Title: Chlamydomonas reinhardtii CFAP126 (Protein Flattop homolog)

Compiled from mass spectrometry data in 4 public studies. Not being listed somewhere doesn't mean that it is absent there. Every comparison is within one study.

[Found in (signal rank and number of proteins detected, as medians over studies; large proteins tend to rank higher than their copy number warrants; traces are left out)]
cultured cells [no. 2500 of 7400 (2 studies, 1700 to 3400)]

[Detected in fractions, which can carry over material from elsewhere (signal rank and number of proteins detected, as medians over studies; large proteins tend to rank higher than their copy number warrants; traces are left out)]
cilia [no. 29 of 940 (1 study)]
cultured cells, cilia [no. 190 of 820 (1 study)]